# Rcan3, RCAN family member 3 in Rattus norvegicus

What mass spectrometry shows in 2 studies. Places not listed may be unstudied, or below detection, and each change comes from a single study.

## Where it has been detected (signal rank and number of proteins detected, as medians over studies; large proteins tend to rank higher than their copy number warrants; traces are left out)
- PC12 cells; no. 2300 of 3900 (1 study)
- INS-1E cells; no. 6600 of 10000 (1 study)

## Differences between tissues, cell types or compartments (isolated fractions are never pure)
- Rattus norvegicus INS-1E cells; cytoplasm vs total lysate: 1.9× higher (n=3)